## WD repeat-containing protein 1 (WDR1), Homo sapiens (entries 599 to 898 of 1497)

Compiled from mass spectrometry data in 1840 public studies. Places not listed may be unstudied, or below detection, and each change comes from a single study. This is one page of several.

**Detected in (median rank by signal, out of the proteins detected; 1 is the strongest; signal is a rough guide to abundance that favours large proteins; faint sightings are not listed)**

- fibroblasts (Homo sapiens with Human betaherpesvirus 5): #420 of 6900 (1 study)
- SNU-387 cells: #400 of 6300 (2 studies, 340 to 460)
- pancreatic cancer cells: #400 of 6300 (3 studies, 170 to 550)
- left atrial appendage: #240 of 2200 (1 study)
- hippocampal graft (Homo sapiens with Mus musculus): #440 of 7600 (1 study)
- cerebral cortex: #340 of 4600 (6 studies, 180 to 410)
- SUM159PT cells: #380 of 5600 (6 studies, 140 to 550)
- reticulocytes: #180 of 1200 (1 study)
- SK-OV-3 cells: #320 of 3900 (5 studies, 180 to 910)
- surgical drain fluid: #210 of 1700 (1 study)
- HFF cells infected with parasites (Toxoplasma gondii with Homo sapiens): #330 of 4000 (1 study)
- entorhinal cortex: #360 of 4800 (1 study)
- HGEK-16 gingival keratinocytes: #290 of 3100 (1 study)
- Ramos cells: #350 of 4500 (5 studies, 320 to 550)
- A549-ACE2 cells (Homo sapiens with Severe acute respiratory syndrome coronavirus 2): #390 of 5700 (3 studies, 340 to 590)
- NCI-H929 cells: #480 of 8500 (1 study)
- brainstem organoids: #290 of 3000 (1 study)
- breast: #250 of 2300 (6 studies, 160 to 610)
- OVCAR-8 cells: #410 of 6000 (3 studies, 270 to 460)
- testis: #330 of 3900 (2 studies)
- breast cell lines: #250 of 2300 (1 study)
- GP2d cells: #410 of 6200 (1 study)
- type 1 skeletal muscle fibers: #230 of 1900 (1 study)
- HL-60 cells: #360 of 4600 (6 studies, 230 to 620)
- OCI cells: #280 of 2900 (1 study)
- UMRC-2 cells: #260 of 2400 (1 study)
- gastric cancer cell lines: #460 of 7500 (1 study)
- Kasumi-1 cells: #350 of 4500 (3 studies, 200 to 500)
- MCF10A cells: #310 of 3400 (11 studies, middle half 240 to 400)
- left ventricle: #370 of 5000 (5 studies, 200 to 460)
- sonicate fluid: #230 of 1900 (2 studies, 170 to 290)
- gingival crevicular fluid: #160 of 880 (1 study)
- fibroblastic foci: #240 of 2000 (2 studies, 180 to 290)
- MEL202 R625G-DEG cells: #470 of 7900 (1 study)
- endometrial organoids: #170 of 1100 (1 study)
- epidermis of skin equivalent: #320 of 3700 (1 study)
- pelvis bone marrow: #400 of 5500 (1 study)
- iPSC-derived cortical neurons: #400 of 5500 (2 studies, 150 to 640)
- carotid artery: #190 of 1300 (2 studies, 180 to 210)
- NCI-H2030 cells: #400 of 5600 (2 studies, 340 to 460)
- H1792 cells: #290 of 2900 (1 study)
- A1847 cells: #360 of 4400 (1 study)
- NCM460 cells: #200 of 1300 (1 study)
- saliva (microbial community with Homo sapiens): #180 of 1100 (1 study)
- small airway: #280 of 2600 (1 study)
- sensorimotor cortex: #310 of 3200 (1 study)
- skin tumor: #320 of 3500 (2 studies, 150 to 500)
- placental villi (Homo sapiens with Zika virus): #310 of 3200 (1 study)
- cervical squamous cell carcinoma cells: #430 of 6300 (1 study)
- NT2 cells: #420 of 6100 (2 studies, 300 to 550)
- LS174T cells: #370 of 4700 (2 studies, 160 to 590)
- adrenal gland: #430 of 6300 (3 studies, 280 to 560)
- A431/CCKBR cells: #320 of 3500 (1 study)
- HMC3 cells: #490 of 8100 (2 studies, 350 to 630)
- MUTZ-3 cells: #350 of 4200 (1 study)
- A549-ACE2 cells (Homo sapiens with Severe acute respiratory syndrome-related coronavirus): #410 of 5700 (1 study)
- CA1 region of hippocampus: #400 of 5300 (1 study)
- PLB-985 cells: #420 of 5900 (1 study)
- placental villi: #310 of 3200 (1 study)
- Purkinje cells: #320 of 3400 (1 study)
- MCF7-TR cells: #310 of 3100 (1 study)
- pancreatic β-like cell spheroids: #270 of 2400 (1 study)
- A549-ACE2 cells: #420 of 5700 (3 studies, 410 to 600)
- skull: #360 of 4200 (2 studies, 260 to 470)
- amygdala: #230 of 1700 (1 study)
- 1BR3-hTERT cells: #480 of 7400 (1 study)
- pheochromocytoma cells: #340 of 3600 (1 study)
- A375R cells: #420 of 5600 (1 study)
- Huh1 cells: #440 of 5900 (2 studies, 380 to 490)
- pancreatic stroma: #260 of 2000 (1 study)
- esophagus: #300 of 2800 (6 studies, 160 to 580)
- proximal tubular epithelial cells: #460 of 6400 (1 study)
- KG-1 cells: #450 of 6000 (1 study)
- muscle-tendon tissue: #320 of 3000 (1 study)
- LUHMES cells: #400 of 4700 (2 studies, 250 to 540)
- induced hepatocytes: #440 of 5900 (1 study)
- hepatic progenitor cells: #340 of 3400 (1 study)
- lung adenocarcinoma cells: #440 of 5600 (3 studies, 280 to 560)
- ovary: #350 of 3600 (2 studies, 330 to 380)
- SH-SY5Y cells: #490 of 7100 (16 studies, middle half 370 to 540)
- SUIT-2.028 cells: #240 of 1700 (1 study)
- hematopoietic stem cells: #350 of 3500 (1 study)
- MKN cells: #280 of 2200 (1 study)
- 143B cells: #400 of 4500 (1 study)
- skeletal muscle: #270 of 2100 (17 studies, middle half 210 to 330)
- dorsolateral prefrontal cortex: #320 of 2800 (1 study)
- SGBS preadipocytes: #300 of 2600 (1 study)
- thyroid: #260 of 1900 (3 studies, 260 to 300)
- ChiPS4 cells: #370 of 3900 (1 study)
- epidermis: #270 of 2100 (4 studies, 200 to 620)
- AML cells: #460 of 5800 (4 studies, 310 to 590)
- epidermal keratinocytes: #320 of 2900 (3 studies, 180 to 400)
- SUP-T1 cells: #310 of 2700 (2 studies, 160 to 460)
- glioblastoma stem cells: #330 of 2900 (2 studies, 81 to 570)
- ACH-3P cells: #310 of 2600 (1 study)
- temporal cortex: #420 of 4800 (2 studies, 360 to 480)
- ABC-1 cells: #360 of 3300 (1 study)
- K562 cells: #480 of 5900 (24 studies, middle half 340 to 670)
- right atrial appendage: #390 of 3900 (1 study)
- H1688 cells: #290 of 2200 (1 study)
- MCF7 cells: #400 of 4100 (38 studies, middle half 300 to 550)
- liver: #430 of 4700 (21 studies, middle half 390 to 580)
- bronchoalveolar lavage fluid: #270 of 1800 (5 studies, 210 to 400)
- trigeminal ganglion: #300 of 2300 (1 study)
- kidney: #330 of 2700 (10 studies, middle half 230 to 350)
- LGG275 astrocytoma cells: #460 of 5300 (1 study)
- pancreatic islets: #430 of 4700 (3 studies, 340 to 550)
- SQ20B cells: #360 of 3200 (1 study)
- NUGC cells: #300 of 2200 (1 study)
- olfactory neuroepithelial cells: #340 of 2900 (1 study)
- sural nerve: #190 of 920 (1 study)
- 22Rv1 cells: #460 of 5100 (9 studies, middle half 430 to 580)
- heart: #340 of 2800 (5 studies, 260 to 760)
- NCI-H23 cells: #470 of 5400 (2 studies, 200 to 740)
- RD cells (Homo sapiens with Enterovirus A71): #330 of 2600 (1 study)
- LPS141 cells: #530 of 6600 (1 study)
- dermis: #310 of 2300 (3 studies, 250 to 450)
- jejunal enterocytes: #510 of 6200 (1 study)
- lymph: #100 of 250 (1 study)
- skeletal muscle fibers: #300 of 2200 (7 studies, 190 to 620)
- ReN-derived astrocytes: #320 of 2300 (1 study)
- HCC1937 cells: #420 of 4100 (1 study)
- BEAS-2B cells: #330 of 2500 (3 studies, 200 to 600)
- A431 cells: #520 of 6200 (4 studies, 470 to 580)
- coronary artery: #200 of 880 (1 study)
- ileal surface epithelium: #220 of 1100 (1 study)
- skull bone marrow: #440 of 4300 (1 study)
- SK-HEP-1 cells: #400 of 3600 (1 study)
- skin: #290 of 1900 (14 studies, middle half 190 to 380)
- meningioma: #220 of 1100 (3 studies, 91 to 280)
- PEO1 cells: #530 of 6300 (1 study)
- HCC827 cells: #450 of 4500 (2 studies, 350 to 550)
- abdominal aorta: #160 of 600 (1 study)
- 293T cells: #490 of 5400 (2 studies, 420 to 560)
- subcutaneous adipose tissue: #370 of 3100 (4 studies, 210 to 570)
- KM12 cells: #500 of 5500 (2 studies, 460 to 540)
- heart left ventricle: #380 of 3100 (5 studies, 280 to 530)
- NLF cells: #400 of 3600 (1 study)
- colon cancer cells: #530 of 6100 (1 study)
- MDA-MB-435 cells: #300 of 2000 (1 study)
- drain fluid: #260 of 1500 (1 study)
- cartilage: #170 of 620 (1 study)
- H4 neuroglioma cells: #400 of 3500 (1 study)
- temporal lobe: #420 of 3800 (1 study)
- occipital cortex: #430 of 3800 (1 study)
- jejunal mucosa: #560 of 6400 (1 study)
- epiretinal membrane: #240 of 1200 (1 study)
- brain: #470 of 4500 (4 studies, 250 to 570)
- MDA-MB-436 cells: #280 of 1600 (1 study)
- NBL-S cells: #440 of 3900 (1 study)
- vertebral bone marrow: #200 of 760 (1 study)
- nasal secretions: #270 of 1400 (1 study)
- QH cells: #420 of 3500 (1 study)
- iPSC-derived midbrain dopaminergic neurons: #590 of 6800 (2 studies, 330 to 860)
- craniopharyngioma: #430 of 3600 (1 study)
- bone marrow plasma cells: #510 of 4900 (2 studies, 500 to 520)
- MDA-MB-415 cells: #460 of 4000 (1 study)
- iPSC-derived dopaminergic neurons: #680 of 8800 (1 study)
- KYSE-270 cells: #660 of 8300 (1 study)
- white matter: #330 of 2000 (6 studies, 190 to 380)
- alveoli: #270 of 1400 (1 study)
- HaCaT cells (Homo sapiens with Human alphaherpesvirus 1): #560 of 5800 (1 study)
- bone marrow reticulocytes: #310 of 1700 (1 study)
- LN-18 cells: #350 of 2300 (1 study)
- parietal cortex: #450 of 3700 (1 study)
- cerebellum: #450 of 3700 (5 studies, 370 to 590)
- VCaP cells: #600 of 6300 (2 studies, 570 to 620)
- C-33 A cells: #280 of 1400 (1 study)
- decidua: #330 of 1900 (1 study)
- red blood cells: #210 of 760 (5 studies, 120 to 320)
- MelJuSo cells: #540 of 5000 (2 studies, 300 to 780)
- adrenal medulla: #380 of 2400 (1 study)
- pluripotent stem cell-derived neurons: #490 of 4100 (1 study)
- melanoma tumor: #400 of 2700 (1 study)
- liver spheroids: #470 of 3700 (2 studies, 340 to 600)
- exocrine pancreas: #590 of 5800 (2 studies, 500 to 680)
- hepatocyte spheroids: #440 of 3200 (3 studies, 410 to 560)
- right ventricle myocardium: #400 of 2600 (1 study)
- pancreas: #470 of 3600 (6 studies, 340 to 560)
- iPSC-derived cardioids: #540 of 4600 (1 study)
- RPMI-8226 cells: #550 of 4900 (3 studies, 300 to 760)
- esophageal epithelium: #400 of 2500 (1 study)
- jejunal enteroids: #650 of 6700 (1 study)
- lung alveoli: #330 of 1700 (1 study)
- frontal cortex: #470 of 3500 (6 studies, 230 to 1000)
- T47D cells: #520 of 4300 (8 studies, middle half 420 to 650)
- iPSC-derived midbrain progenitor cells: #650 of 6700 (1 study)
- sputum: #300 of 1400 (4 studies, 67 to 410)
- stem cell-derived islets: #550 of 4700 (1 study)
- kidney organoids: #500 of 3800 (2 studies, 340 to 670)
- arterial media: #210 of 670 (1 study)
- placenta: #320 of 1600 (3 studies, 170 to 420)
- myocardium: #430 of 2800 (1 study)
- saliva: #230 of 780 (10 studies, middle half 170 to 250)
- bile: #370 of 2000 (2 studies, 280 to 450)
- Flp-In 293 cells: #720 of 7700 (1 study)
- breast lobules: #250 of 900 (1 study)
- medulla oblongata: #440 of 2900 (1 study)
- primary hepatocytes: #580 of 4900 (3 studies, 500 to 590)
- substantia nigra: #470 of 3200 (4 studies, 370 to 720)
- telencephalic organoids: #640 of 5900 (1 study)
- HaCaT cells: #480 of 3200 (8 studies, middle half 330 to 570)
- intracranial artery: #170 of 420 (1 study)
- H1975 cells: #460 of 3000 (1 study)
- OCI-Ly1 cells: #750 of 7900 (1 study)
- spinal cord: #240 of 820 (1 study)
- neural progenitor cells: #540 of 4000 (6 studies, 270 to 1100)
- SK-N-BE(2) cells: #700 of 6600 (2 studies, 380 to 1000)
- striatum: #250 of 840 (1 study)
- brain organoids (Homo sapiens with Oropouche virus): #640 of 5200 (1 study)
- Huh7 cells (Homo sapiens with Dengue virus): #380 of 1800 (1 study)
- sperm: #510 of 3300 (8 studies, middle half 290 to 770)
- epithelial cells: #470 of 2900 (1 study)
- vestibular schwannoma: #210 of 530 (1 study)
- 451Lu cells: #560 of 4000 (1 study)
- mature scar: #340 of 1400 (1 study)
- soleus muscle: #610 of 4700 (2 studies, 370 to 860)
- ERα-CALUX cells: #620 of 4700 (1 study)
- HEK293A cells: #600 of 4400 (1 study)
- RERF-LC-KJ cells: #520 of 3300 (1 study)
- mammary xenograft tumor (Homo sapiens with Mus musculus): #820 of 8100 (1 study)
- neuroblastoma cells: #440 of 2300 (2 studies, 190 to 680)
- HEK293 cells: #660 of 5300 (54 studies, middle half 470 to 840)
- small intestine epithelium: #270 of 890 (1 study)
- left ventricle myocardium: #480 of 2700 (2 studies, 340 to 620)
- HD-MB03 cells: #610 of 4300 (2 studies, 420 to 810)
- Flp-In T-REx 293 cells: #850 of 8300 (1 study)
- lateral ganglionic eminence: #260 of 770 (1 study)
- cerebellar white matter: #280 of 890 (1 study)
- SW1710 cells: #470 of 2500 (1 study)
- wound fluid: #260 of 750 (1 study)
- Huh-7 Lunet cells: #490 of 2700 (1 study)
- SCC61 cells: #550 of 3300 (1 study)
- N/TERT-1 keratinocytes: #790 of 6900 (1 study)
- amnion: #440 of 2100 (1 study)
- SK-MEL-239 cells: #650 of 4700 (1 study)
- motor cortex: #540 of 3000 (1 study)
- QBI-293 cells: #810 of 7000 (1 study)
- peripheral nerve: #210 of 450 (1 study)
- imBMEP-A cells: #580 of 3500 (1 study)
- HEK293 Flp-In cells: #900 of 8400 (1 study)
- prefrontal cortex: #400 of 1600 (3 studies, 330 to 690)
- Expi293F cells: #590 of 3400 (1 study)
- frontal lobe: #550 of 3000 (1 study)
- neural retina: #290 of 810 (1 study)
- H292 cells: #420 of 1700 (1 study)
- KMS-34 cells: #700 of 4700 (1 study)
- H1944 cells: #530 of 2700 (1 study)
- cerebellar cortex: #350 of 1100 (2 studies, 290 to 400)
- BE(2)-C cells: #760 of 5400 (2 studies, 540 to 980)
- medial ganglionic eminence: #280 of 760 (1 study)
- Mast97 cells: #970 of 8700 (1 study)
- stratum corneum: #620 of 3500 (1 study)
- RT-112 cells: #530 of 2600 (2 studies, 120 to 940)
- H460 cells: #720 of 4800 (2 studies, 390 to 1100)
- prostate cancer cells: #710 of 4500 (4 studies, 310 to 1400)
- subplate: #300 of 830 (1 study)
- synovial fibroblasts: #680 of 4100 (2 studies, 180 to 1200)
- teratoma: #620 of 3400 (1 study)
- HEK293T cells: #780 of 5300 (45 studies, middle half 540 to 990)
- pancreatic ductal adenocarcinoma cells: #400 of 1400 (1 study)
- AMO-1 cells: #670 of 3900 (2 studies, 400 to 940)
- T-REx-293 cells: #900 of 7100 (2 studies, 420 to 1400)
- BeWo b30 cells: #690 of 4000 (1 study)
- medulla-derived Silk-Ovarioids: #260 of 580 (1 study)
- cortex-derived Silk-Ovarioids: #260 of 580 (1 study)
- OMM2.3 cells: #630 of 3300 (1 study)
- dental plaque (microbial community with Homo sapiens): #550 of 2500 (1 study)
- EBC-1 cells: #780 of 5000 (2 studies, 680 to 890)
- MAST109 cells: #1000 of 8700 (1 study)
- blood: #340 of 950 (3 studies, 200 to 370)
- lung airway cells: #430 of 1500 (1 study)
- kidney stone: #220 of 400 (1 study)
- HepaRG cells: #540 of 2200 (3 studies, 410 to 620)
- PeTa cells: #690 of 3700 (1 study)
- OE33 cells: #780 of 4600 (2 studies, 670 to 890)
- SK-N-BE(2) cells (Homo sapiens with Human alphaherpesvirus 3): #880 of 5600 (1 study)
- tubulointerstitium: #420 of 1300 (1 study)
- dorsal subventricular zone: #330 of 770 (1 study)
- cerebral arteries: #250 of 430 (1 study)
- hepatocytes: #720 of 3500 (7 studies, 370 to 1300)
- Huh7 xenograft tumor (Homo sapiens with Mus musculus): #800 of 4400 (1 study)
- WaGa cells (Homo sapiens with Merkel cell polyomavirus): #780 of 4200 (1 study)
- sweat: #370 of 920 (2 studies)
- MKL-1 cells (Homo sapiens with Merkel cell polyomavirus): #770 of 3900 (1 study)
- double-positive cells: #940 of 5800 (1 study)
- HCT-15 cells: #960 of 5900 (2 studies, 370 to 1500)
- JJN-3 cells: #1200 of 8400 (1 study)
- bile duct: #660 of 2800 (2 studies, 440 to 890)
- VM-Cub-1 cells: #620 of 2400 (1 study)
- SiHa cells: #490 of 1400 (1 study)
- BPH1 cells: #510 of 1600 (1 study)
- RH36 cells: #850 of 4300 (1 study)
- KCNR cells: #1200 of 8700 (1 study)
- breast milk: #280 of 460 (1 study)
- HBLAK cells: #660 of 2400 (1 study)
- ventricular zone: #680 of 2600 (1 study)
- bone marrow-derived mesenchymal stromal cells: #340 of 650 (1 study)
- blood serum: #420 of 980 (2 studies, 300 to 540)
- iPSC-derived skeletal muscle cells: #470 of 1200 (1 study)